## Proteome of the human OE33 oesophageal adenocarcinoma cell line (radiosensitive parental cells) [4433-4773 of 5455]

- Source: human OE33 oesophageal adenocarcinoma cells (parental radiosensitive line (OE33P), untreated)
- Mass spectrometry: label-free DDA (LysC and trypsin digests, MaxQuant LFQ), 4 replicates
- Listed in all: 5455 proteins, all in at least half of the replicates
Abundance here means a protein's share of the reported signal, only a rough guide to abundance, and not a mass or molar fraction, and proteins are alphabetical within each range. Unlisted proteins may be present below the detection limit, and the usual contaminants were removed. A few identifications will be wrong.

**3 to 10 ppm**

| gene | accession | description |
| --- | --- | --- |
| ABAT | P80404 | 4-aminobutyrate aminotransferase, mitochondrial |
| ABCB8 | Q9NUT2 | Mitochondrial potassium channel ATP-binding subunit |
| ABLIM3 | O94929 | Actin-binding LIM protein 3 |
| ACOT8 | O14734 | Acyl-coenzyme A thioesterase 8 |
| ACP2 | P11117 | Lysosomal acid phosphatase |
| AIG1 | Q9NVV5 | Androgen-induced gene 1 protein |
| AKT2 | P31751 | RAC-beta serine/threonine-protein kinase |
| ALDH3B1 | P43353 | Aldehyde dehydrogenase family 3 member B1 |
| ANAPC4 | Q9UJX5 | Anaphase-promoting complex subunit 4 |
| APOL1 | O14791 | Apolipoprotein L1 |
| AREG | P15514 | Amphiregulin |
| ARHGEF5 | Q12774 | Rho guanine nucleotide exchange factor 5 |
| ARID1B | Q8NFD5 | AT-rich interactive domain-containing protein 1B |
| ARL2BP | Q9Y2Y0 | ADP-ribosylation factor-like protein 2-binding protein |
| ARNT | P27540 | Aryl hydrocarbon receptor nuclear translocator |
| ARPC1A | Q92747 | Actin-related protein 2/3 complex subunit 1A |
| ARPP19 | P56211 | cAMP-regulated phosphoprotein 19 |
| ASAP1 | Q9ULH1 | Arf-GAP with SH3 domain, ANK repeat and PH domain-containing protein 1 |
| ASS1 | P00966 | Argininosuccinate synthase |
| ATF7IP | Q6VMQ6 | Activating transcription factor 7-interacting protein 1 |
| ATG2A | Q2TAZ0 | Autophagy-related protein 2 homolog A |
| ATN1 | P54259 | Atrophin-1 |
| ATP13A3 | Q9H7F0 | Polyamine-transporting ATPase 13A3 |
| BAG4 | O95429 | BAG family molecular chaperone regulator 4 |
| BCAM | P50895 | Basal cell adhesion molecule |
| BCKDHB | P21953 | 2-oxoisovalerate dehydrogenase subunit beta, mitochondrial |
| BCL10 | O95999 | B-cell lymphoma/leukemia 10 |
| BCOR | Q6W2J9 | BCL-6 corepressor |
| BLM | P54132 | RecQ-like DNA helicase BLM |
| BOLA3 | Q53S33 | BolA-like protein 3 |
| BRD1 | O95696 | Bromodomain-containing protein 1 |
| CACUL1 | Q86Y37 | CDK2-associated and cullin domain-containing protein 1 |
| CASP4 | P49662 | Caspase-4 |
| CBLC | Q9ULV8 | E3 ubiquitin-protein ligase CBL-C |
| CCDC25 | Q86WR0 | Coiled-coil domain-containing protein 25 |
| CCDC59 | Q9P031 | Thyroid transcription factor 1-associated protein 26 |
| CCDC85B | Q15834 | Coiled-coil domain-containing protein 85B |
| CCDC90B | Q9GZT6 | Coiled-coil domain-containing protein 90B, mitochondrial |
| CD58 | P19256 | Lymphocyte function-associated antigen 3 |
| CDCA2 | Q69YH5 | Cell division cycle-associated protein 2 |
| CDCA5 | Q96FF9 | Sororin |
| CDCA8 | Q53HL2 | Borealin |
| CENPH | Q9H3R5 | Centromere protein H |
| CEP43 | O95684 | Centrosomal protein 43 |
| CETN3 | O15182 | Centrin-3 |
| CHAF1A | Q13111 | Chromatin assembly factor 1 subunit A |
| CHCHD1 | Q96BP2 | Small ribosomal subunit protein mS37 |
| CHD3 | Q12873 | Chromodomain-helicase-DNA-binding protein 3 |
| CHMP6 | Q96FZ7 | Charged multivesicular body protein 6 |
| CHRAC1 | Q9NRG0 | Chromatin accessibility complex protein 1 |
| CHST14 | Q8NCH0 | Carbohydrate sulfotransferase 14 |
| COA4 | Q9NYJ1 | Cytochrome c oxidase assembly factor 4 homolog, mitochondrial |
| COG2 | Q14746 | Conserved oligomeric Golgi complex subunit 2 |
| COMMD7 | Q86VX2 | COMM domain-containing protein 7 |
| COMMD8 | Q9NX08 | COMM domain-containing protein 8 |
| COMMD9 | Q9P000 | COMM domain-containing protein 9 |
| CRIPT | Q9P021 | Cysteine-rich PDZ-binding protein |
| CTDP1 | Q9Y5B0 | RNA polymerase II subunit A C-terminal domain phosphatase |
| CTH | P32929 | Cystathionine gamma-lyase |
| CTU2 | Q2VPK5 | Cytoplasmic tRNA 2-thiolation protein 2 |
| CUTC | Q9NTM9 | Copper homeostasis protein cutC homolog |
| CWF19L2 | Q2TBE0 | CWF19-like protein 2 |
| CZIB | Q9NWV4 | CXXC motif containing zinc binding protein |
| DAG1 | Q14118 | Dystroglycan 1 |
| DCBLD1 | Q8N8Z6 | Discoidin, CUB and LCCL domain-containing protein 1 |
| DCTD | P32321 | Deoxycytidylate deaminase |
| DDAH2 | O95865 | Putative hydrolase DDAH2 |
| DDHD2 | O94830 | Triacylglycerol hydrolase DDHD2 |
| DENND10/DENND10P1 | Q8TCE6 | DENN domain-containing protein 10 |
| DGCR8 | Q8WYQ5 | Microprocessor complex subunit DGCR8 |
| DHX35 | Q9H5Z1 | Probable ATP-dependent RNA helicase DHX35 |
| DIS3L2 | Q8IYB7 | DIS3-like exonuclease 2 |
| DLGAP4 | Q9Y2H0 | Disks large-associated protein 4 |
| DNAJC3 | Q13217 | DnaJ homolog subfamily C member 3 |
| DOCK1 | Q14185 | Dedicator of cytokinesis protein 1 |
| DROSHA | Q9NRR4 | Ribonuclease 3 |
| DTL | Q9NZJ0 | Denticleless protein homolog |
| DYNLT1 | P63172 | Dynein light chain Tctex-type 1 |
| EI24 | O14681 | Etoposide-induced protein 2.4 homolog |
| EIF2D | P41214 | Eukaryotic translation initiation factor 2D |
| ERCC3 | P19447 | General transcription and DNA repair factor IIH helicase/translocase subunit XPB |
| ERCC4 | Q92889 | DNA repair endonuclease XPF |
| ETNK1 | Q9HBU6 | Ethanolamine kinase 1 |
| FAHD2A/FAHD2B | Q96GK7 | Oxaloacetate tautomerase FAHD2A, mitochondrial |
| FAIM | Q9NVQ4 | Fas apoptotic inhibitory molecule 1 |
| FAM110A | Q9BQ89 | Protein FAM110A |
| FAM185A | Q8N0U4 | Protein FAM185A |
| FANCG | O15287 | Fanconi anemia group G protein |
| FBRS | J3KNZ9 | Fibrosin |
| FBXL20 | Q96IG2 | F-box/LRR-repeat protein 20 |
| FBXW11 | Q9UKB1 | F-box/WD repeat-containing protein 11 |
| FECH | P22830 | Ferrochelatase, mitochondrial |
| FHIP1B | Q8N612 | FHF complex subunit HOOK-interacting protein 1B |
| FIGNL1 | Q6PIW4 | Fidgetin-like protein 1 |
| FKBP11 | Q9NYL4 | Peptidyl-prolyl cis-trans isomerase FKBP11 |
| FYCO1 | Q9BQS8 | FYVE and coiled-coil domain-containing protein 1 |
| GALM | Q96C23 | Galactose mutarotase |
| GATC | O43716 | Glutamyl-tRNA(Gln) amidotransferase subunit C, mitochondrial |
| GATM | P50440 | Glycine amidinotransferase, mitochondrial |
| GEMIN2 | O14893 | Gem-associated protein 2 |
| GEMIN8 | Q9NWZ8 | Gem-associated protein 8 |
| GMNN | O75496 | Geminin |
| GTF2H1 | P32780 | General transcription factor IIH subunit 1 |
| HDAC6 | Q9UBN7 | Protein deacetylase HDAC6 |
| HJURP | Q8NCD3 | Holliday junction recognition protein |
| HMGCR | P04035 | 3-hydroxy-3-methylglutaryl-coenzyme A reductase |
| HMMR | O75330 | Hyaluronan mediated motility receptor |
| HOMER1 | Q86YM7 | Homer protein homolog 1 |
| HS1BP3 | Q53T59 | HCLS1-binding protein 3 |
| IAH1 | Q2TAA2 | Isoamyl acetate-hydrolyzing esterase 1 homolog |
| ID1 | P41134 | DNA-binding protein inhibitor ID-1 |
| IFNGR1 | P15260 | Interferon gamma receptor 1 |
| IFT25 | Q9Y547 | Intraflagellar transport protein 25 homolog |
| IKBKB | O14920 | Inhibitor of nuclear factor kappa-B kinase subunit beta |
| IMPACT | Q9P2X3 | Protein IMPACT |
| ITGB1BP1 | O14713 | Integrin beta-1-binding protein 1 |
| ITPKA | P23677 | Inositol-trisphosphate 3-kinase A |
| KIAA1143 | Q96AT1 | Uncharacterized protein KIAA1143 |
| KIDINS220 | Q9ULH0 | Kinase D-interacting substrate of 220 kDa |
| KIF15 | Q9NS87 | Kinesin-like protein KIF15 |
| KIF20A | O95235 | Kinesin-like protein KIF20A |
| KIN | O60870 | DNA/RNA-binding protein KIN17 |
| KLC3 | Q6P597 | Kinesin light chain 3 |
| KMT2A | Q03164 | Histone-lysine N-methyltransferase 2A |
| KPNA1 | P52294 | Importin subunit alpha-5 |
| KRTCAP3 | Q53RY4 | Keratinocyte-associated protein 3 |
| LARGE2 | Q8N3Y3 | Xylosyl- and glucuronyltransferase LARGE2 |
| LCMT2 | O60294 | tRNA wybutosine-synthesizing protein 4 |
| LDAF1 | Q96B96 | Lipid droplet assembly factor 1 |
| LMBR1 | Q8WVP7 | Limb region 1 protein homolog |
| LPCAT4 | Q643R3 | Lysophospholipid acyltransferase LPCAT4 |
| LRRC20 | Q8TCA0 | Leucine-rich repeat-containing protein 20 |
| LRRC57 | Q8N9N7 | Leucine-rich repeat-containing protein 57 |
| LRRC8E | Q6NSJ5 | Volume-regulated anion channel subunit LRRC8E |
| LSM5 | Q9Y4Y9 | U6 snRNA-associated Sm-like protein LSm5 |
| LYPD3 | O95274 | Ly6/PLAUR domain-containing protein 3 |
| LYRM2 | Q9NU23 | LYR motif-containing protein 2 |
| LYRM7 | Q5U5X0 | Complex III assembly factor LYRM7 |
| LYSMD2 | Q8IV50 | LysM and putative peptidoglycan-binding domain-containing protein 2 |
| MAGED2 | Q9UNF1 | Melanoma-associated antigen D2 |
| MAP3K11 | Q16584 | Mitogen-activated protein kinase kinase kinase 11 |
| MAP3K20 | Q9NYL2 | Mitogen-activated protein kinase kinase kinase 20 |
| MCM3AP | O60318 | Germinal-center associated nuclear protein |
| MCRIP2 | Q9BUT9 | MAPK regulated corepressor interacting protein 2 |
| MECP2 | P51608 | Methyl-CpG-binding protein 2 |
| METTL21A | Q8WXB1 | Protein N-lysine methyltransferase METTL21A |
| MFSD6 | Q6ZSS7 | Major facilitator superfamily domain-containing protein 6 |
| MGRN1/RNF157 | O60291 | E3 ubiquitin-protein ligase MGRN1 |
| MICAL2 | O94851 | [F-actin]-monooxygenase MICAL2 |
| MLLT1 | Q03111 | Protein ENL |
| MLST8 | Q9BVC4 | Target of rapamycin complex subunit LST8 |
| MORC3 | Q14149 | MORC family CW-type zinc finger protein 3 |
| MPI | H3BN01 | mannose-6-phosphate isomerase |
| MPV17L2 | Q567V2 | Mpv17-like protein 2 |
| MRM3 | Q9HC36 | rRNA methyltransferase 3, mitochondrial |
| MROH6 | A6NGR9 | Maestro heat-like repeat-containing protein family member 6 |
| MRPL30 | Q8TCC3 | Large ribosomal subunit protein uL30m |
| MRPS10 | P82664 | Small ribosomal subunit protein uS10m |
| MRPS17 | Q9Y2R5 | Small ribosomal subunit protein uS17m |
| MRPS18C | Q9Y3D5 | Small ribosomal subunit protein bS18m |
| MRPS24 | Q96EL2 | Small ribosomal subunit protein uS3m |
| MRS2 | Q9HD23 | Magnesium transporter MRS2 homolog, mitochondrial |
| MRTFB | Q9ULH7 | Myocardin-related transcription factor B |
| MSLN | Q13421 | Mesothelin |
| MTFMT | Q96DP5 | Methionyl-tRNA formyltransferase, mitochondrial |
| MTG2 | Q9H4K7 | Mitochondrial ribosome-associated GTPase 2 |
| MTHFS | P49914 | 5-formyltetrahydrofolate cyclo-ligase |
| MYO5B | Q9ULV0 | Unconventional myosin-Vb |
| NAA16 | Q6N069 | N-alpha-acetyltransferase 16, NatA auxiliary subunit |
| NAA35 | Q5VZE5 | N-alpha-acetyltransferase 35, NatC auxiliary subunit |
| NAA40 | Q86UY6 | N-alpha-acetyltransferase 40 |
| NAGPA | Q9UK23 | N-acetylglucosamine-1-phosphodiester alpha-N-acetylglucosaminidase |
| NBN | O60934 | Nibrin |
| NCK1 | P16333 | SH2/SH3 adapter protein NCK1 |
| NDC80 | O14777 | Kinetochore protein NDC80 homolog |
| NECAP1 | Q8NC96 | Adaptin ear-binding coat-associated protein 1 |
| NFYA | P23511 | Nuclear transcription factor Y subunit alpha |
| NIPSNAP3A | Q9UFN0 | Protein NipSnap homolog 3A |
| NPRL3 | Q12980 | GATOR1 complex protein NPRL3 |
| NR2F6 | P10588 | Nuclear receptor subfamily 2 group F member 6 |
| NSMAF | Q92636 | Protein FAN |
| NUB1 | Q9Y5A7 | NEDD8 ultimate buster 1 |
| NUDCD3 | Q8IVD9 | NudC domain-containing protein 3 |
| NUF2 | Q9BZD4 | Kinetochore protein Nuf2 |
| P3H1 | Q32P28 | Prolyl 3-hydroxylase 1 |
| PAFAH2 | Q99487 | Platelet-activating factor acetylhydrolase 2, cytoplasmic |
| PALS1 | Q8N3R9 | Protein PALS1 |
| PANK2 | Q9BZ23 | Pantothenate kinase 2, mitochondrial |
| PARP2 | Q9UGN5 | Poly [ADP-ribose] polymerase 2 |
| PARVA | Q9NVD7 | Alpha-parvin |
| PCLAF | Q15004 | PCNA-associated factor |
| PDIA5 | Q14554 | Protein disulfide-isomerase A5 |
| PEX14 | O75381 | Peroxisomal membrane protein PEX14 |
| PGAP6 | Q9HCN3 | Post-GPI attachment to proteins factor 6 |
| PHC3 | Q8NDX5 | Polyhomeotic-like protein 3 |
| PHF14 | O94880 | PHD finger protein 14 |
| PHF3 | Q92576 | PHD finger protein 3 |
| PKN1 | Q16512 | Serine/threonine-protein kinase N1 |
| PLSCR3 | Q9NRY6 | Phospholipid scramblase 3 |
| PMS1 | P54277 | PMS1 protein homolog 1 |
| POMGNT2 | Q8NAT1 | Protein O-linked-mannose beta-1,4-N-acetylglucosaminyltransferase 2 |
| PREPL | Q4J6C6 | Prolyl endopeptidase-like |
| PRKACA | P17612 | cAMP-dependent protein kinase catalytic subunit alpha |
| PRKAR1B | P31321 | cAMP-dependent protein kinase type I-beta regulatory subunit |
| PRMT6 | Q96LA8 | Protein arginine N-methyltransferase 6 |
| PROSER2 | Q86WR7 | Proline and serine-rich protein 2 |
| PRPF18 | Q99633 | Pre-mRNA-splicing factor 18 |
| PRPF39 | Q86UA1 | Pre-mRNA-processing factor 39 |
| PRXL2B | Q8TBF2 | Prostamide/prostaglandin F synthase |
| PSMG3 | Q9BT73 | Proteasome assembly chaperone 3 |
| PTP4A2/PTP4A1 | Q12974 | Protein tyrosine phosphatase type IVA 2 |
| PTPN14 | Q15678 | Tyrosine-protein phosphatase non-receptor type 14 |
| PTPRE | P23469 | Receptor-type tyrosine-protein phosphatase epsilon |
| PTPRJ | Q12913 | Receptor-type tyrosine-protein phosphatase eta |
| PTPRK | Q15262 | Receptor-type tyrosine-protein phosphatase kappa |
| PWWP2B | Q6NUJ5 | PWWP domain-containing protein 2B |
| RABL2B/RABL2A | Q9UNT1 | Rab-like protein 2B |
| RAF1 | P04049 | RAF proto-oncogene serine/threonine-protein kinase |
| RBBP8NL | Q8NC74 | RBBP8 N-terminal-like protein |
| RBCK1 | Q9BYM8 | RanBP-type and C3HC4-type zinc finger-containing protein 1 |
| RBM5 | P52756 | RNA-binding protein 5 |
| RBM7 | Q9Y580 | RNA-binding protein 7 |
| RBMXL1 | Q96E39 | RNA binding motif protein, X-linked-like-1 |
| RCCD1 | A6NED2 | RCC1 domain-containing protein 1 |
| RECQL4 | O94761 | ATP-dependent DNA helicase Q4 |
| REEP3 | Q6NUK4 | Receptor expression-enhancing protein 3 |
| REL | Q04864 | Proto-oncogene c-Rel |
| RETREG2 | Q8NC44 | Reticulophagy regulator 2 |
| REXO4 | Q9GZR2 | RNA exonuclease 4 |
| RFK | Q969G6 | Riboflavin kinase |
| RGL2 | O15211 | Ral guanine nucleotide dissociation stimulator-like 2 |
| RIDA | P52758 | 2-iminobutanoate/2-iminopropanoate deaminase |
| RNF214 | Q8ND24 | RING finger protein 214 |
| RNF7 | Q9UBF6 | RING-box protein 2 |
| RPTOR | Q8N122 | Regulatory-associated protein of mTOR |
| RWDD1 | Q9H446 | RWD domain-containing protein 1 |
| SAAL1 | Q96ER3 | Protein SAAL1 |
| SCAF4 | O95104 | SR-related and CTD-associated factor 4 |
| SCIN | Q9Y6U3 | Scinderin |
| SEMA4B | Q9NPR2 | Semaphorin-4B |
| SERINC3 | Q13530 | Serine incorporator 3 |
| SERP1/SERP2 | Q9Y6X1 | Stress-associated endoplasmic reticulum protein 1 |
| SGF29 | Q96ES7 | SAGA-associated factor 29 |
| SGPP1 | Q9BX95 | Sphingosine-1-phosphate phosphatase 1 |
| SH3PXD2B | A1X283 | SH3 and PX domain-containing protein 2B |
| SHPRH | Q149N8 | E3 ubiquitin-protein ligase SHPRH |
| SIRPA/SIRPB1 | P78324 | Tyrosine-protein phosphatase non-receptor type substrate 1 |
| SIRT3 | Q9NTG7 | NAD-dependent protein deacetylase sirtuin-3, mitochondrial |
| SLC25A10 | Q9UBX3 | Mitochondrial dicarboxylate carrier |
| SLC25A16 | P16260 | Solute carrier family 25 member 16 |
| SLC38A7 | Q9NVC3 | Sodium-coupled neutral amino acid transporter 7 |
| SLU7 | O95391 | Pre-mRNA-splicing factor SLU7 |
| SMIM7 | Q9BQ49 | Small integral membrane protein 7 |
| SMN1 | Q16637 | Survival motor neuron protein |
| SMURF1 | Q9HCE7 | E3 ubiquitin-protein ligase SMURF1 |
| SNAPC4 | Q5SXM2 | snRNA-activating protein complex subunit 4 |
| SNX33 | Q8WV41 | Sorting nexin-33 |
| SOX9 | P48436 | Transcription factor SOX-9 |
| SPAG1 | Q07617 | Sperm-associated antigen 1 |
| SPAG5 | Q96R06 | Sperm-associated antigen 5 |
| SPATS2 | Q86XZ4 | Spermatogenesis-associated serine-rich protein 2 |
| SPECC1L | Q69YQ0 | Cytospin-A |
| SPNS1 | Q9H2V7 | Protein spinster homolog 1 |
| SS18 | Q15532 | Protein SSXT |
| STAM2 | O75886 | Signal transducing adapter molecule 2 |
| STBD1 | O95210 | Starch-binding domain-containing protein 1 |
| STK38L | Q9Y2H1 | Serine/threonine-protein kinase 38-like |
| STX3 | Q13277 | Syntaxin-3 |
| SUGP1 | Q8IWZ8 | SURP and G-patch domain-containing protein 1 |
| SURF1 | Q15526 | Surfeit locus protein 1 |
| SURF2 | Q15527 | Surfeit locus protein 2 |
| SYK | P43405 | Tyrosine-protein kinase SYK |
| TAF5L | O75529 | TAF5-like RNA polymerase II p300/CBP-associated factor-associated factor 65 kDa subunit 5L |
| TAPBPL | Q9BX59 | Tapasin-related protein |
| TBC1D22A | Q8WUA7 | TBC1 domain family member 22A |
| TBC1D4 | O60343 | TBC1 domain family member 4 |
| TBP/TBPL2 | P20226 | TATA-box-binding protein |
| TCEAL4 | Q96EI5 | Transcription elongation factor A protein-like 4 |
| TCF20 | Q9UGU0 | Transcription factor 20 |
| TEDC1 | Q86SX3 | Tubulin epsilon and delta complex protein 1 |
| TGFB1 | P01137 | Transforming growth factor beta-1 proprotein |
| TGFB1I1 | O43294 | Transforming growth factor beta-1-induced transcript 1 protein |
| THAP11 | Q96EK4 | THAP domain-containing protein 11 |
| THBD | P07204 | Thrombomodulin |
| TIGAR | Q9NQ88 | Fructose-2,6-bisphosphatase TIGAR |
| TIMM10B | Q9Y5J6 | Mitochondrial import inner membrane translocase subunit Tim10 B |
| TIPIN | Q9BVW5 | TIMELESS-interacting protein |
| TMCO6 | Q96DC7 | Transmembrane and coiled-coil domain-containing protein 6 |
| TMEM128 | Q5BJH2 | Transmembrane protein 128 |
| TMEM179B | Q7Z7N9 | Transmembrane protein 179B |
| TMEM223 | A0PJW6 | Transmembrane protein 223 |
| TMEM30B | Q3MIR4 | Cell cycle control protein 50B |
| TMEM68 | Q96MH6 | DGAT1/2-independent enzyme synthesizing storage lipids |
| TMUB2 | Q71RG4 | Transmembrane and ubiquitin-like domain-containing protein 2 |
| TNFRSF10B | O14763 | Tumor necrosis factor receptor superfamily member 10B |
| TNFRSF12A | Q9NP84 | Tumor necrosis factor receptor superfamily member 12A |
| TNFRSF21 | O75509 | Tumor necrosis factor receptor superfamily member 21 |
| TNK1 | Q13470 | Non-receptor tyrosine-protein kinase TNK1 |
| TOR3A | Q9H497 | Torsin-3A |
| TOX4 | O94842 | TOX high mobility group box family member 4 |
| TPRN | Q4KMQ1 | Taperin |
| TRIM26 | Q12899 | Tripartite motif-containing protein 26 |
| TRMT11 | Q7Z4G4 | tRNA (guanine(10)-N(2))-methyltransferase TRMT11 |
| TTC38 | Q5R3I4 | Tetratricopeptide repeat protein 38 |
| TTPAL | Q9BTX7 | Alpha-tocopherol transfer protein-like |
| TXN2 | Q99757 | Thioredoxin, mitochondrial |
| TXNL4A | P83876 | Thioredoxin-like protein 4A |
| TYMP | P19971 | Thymidine phosphorylase |
| UACA | Q9BZF9 | Uveal autoantigen with coiled-coil domains and ankyrin repeats |
| UBE2G1 | P62253 | Ubiquitin-conjugating enzyme E2 G1 |
| UBE2H | P62256 | Ubiquitin-conjugating enzyme E2 H |
| UBR2 | Q8IWV8 | E3 ubiquitin-protein ligase UBR2 |
| UBR7 | Q8N806 | Putative E3 ubiquitin-protein ligase UBR7 |
| UGT1A6 | P19224 | UDP-glucuronosyltransferase 1A6 |
| UNC119B | A6NIH7 | Protein unc-119 homolog B |
| UPF3B | Q9BZI7 | Regulator of nonsense transcripts 3B |
| UPK2 | O00526 | Uroplakin-2 |
| USP40 | Q9NVE5 | Ubiquitin carboxyl-terminal hydrolase 40 |
| VARS2 | B7ZL25 | Valine--tRNA ligase, mitochondrial |
| VMA22 | Q96NT0 | Vacuolar ATPase assembly protein VMA22 |
| VPS26B | Q4G0F5 | Vacuolar protein sorting-associated protein 26B |
| WASHC3 | Q9Y3C0 | WASH complex subunit 3 |
| WDR20 | Q8TBZ3 | WD repeat-containing protein 20 |
| WDR26 | Q9H7D7 | WD repeat-containing protein 26 |
| WTAP | Q15007 | Pre-mRNA-splicing regulator WTAP |
| XPC | Q01831 | DNA repair protein complementing XP-C cells |
| XPO4 | Q9C0E2 | Exportin-4 |
| XRCC3 | O43542 | DNA repair protein XRCC3 |
| YIPF6 | Q96EC8 | Protein YIPF6 |
| YTHDF3 | Q7Z739 | YTH domain-containing family protein 3 |
| ZBTB7A | O95365 | Zinc finger and BTB domain-containing protein 7A |
| ZC3H7A | Q8IWR0 | Zinc finger CCCH domain-containing protein 7A |
| ZC3H7B | Q9UGR2 | Zinc finger CCCH domain-containing protein 7B |
| ZDHHC3 | Q9NYG2 | Palmitoyltransferase ZDHHC3 |
| ZFYVE19 | Q96K21 | Abscission/NoCut checkpoint regulator |
| ZMAT2 | Q96NC0 | Zinc finger matrin-type protein 2 |
| ZNF217 | O75362 | Zinc finger protein 217 |
| ZNF280C | Q8ND82 | Zinc finger protein 280C |
| ZNF384/ZNF362 | Q8TF68 | Zinc finger protein 384 |
| ZNF574 | Q6ZN55 | Zinc finger protein 574 |
| ZNF787 | Q6DD87 | Zinc finger protein 787 |